# PA1772 (Putative 4-hydroxy-4-methyl-2-oxoglutarate aldolase) in Pseudomonas aeruginosa

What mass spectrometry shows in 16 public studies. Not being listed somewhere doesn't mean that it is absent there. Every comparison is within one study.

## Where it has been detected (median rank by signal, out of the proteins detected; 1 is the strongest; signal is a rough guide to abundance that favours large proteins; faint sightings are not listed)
* cultured cells [#300 of 2500 (12 studies, middle half 260 to 540)]
* intracellular in epithelial cells (Pseudomonas aeruginosa with Homo sapiens) [#940 of 4200 (1 study)]
* cultured cells (Pseudomonas aeruginosa with Pseudomonas phage phiKZ) [#1100 of 3000 (2 studies, 680 to 1400)]
* cultured cells (Pseudomonas aeruginosa with Pseudomonas phage WCHPA-P1) [#2000 of 3400 (1 study)]

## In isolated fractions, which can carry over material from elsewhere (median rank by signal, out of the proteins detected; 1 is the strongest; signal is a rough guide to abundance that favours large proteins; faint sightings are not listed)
* cultured cells, membranes [#380 of 3600 (1 study)]
* cultured cells, soluble fraction [#400 of 2200 (1 study)]

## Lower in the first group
* oxaborole-resistant mutant 10 vs wild type, in Pseudomonas aeruginosa cultured in LB medium to early stationary phase: 1.7× (n=4)
* oxaborole-resistant mutant 11 vs wild type, in Pseudomonas aeruginosa cultured in LB medium to early stationary phase: 2× (n=4)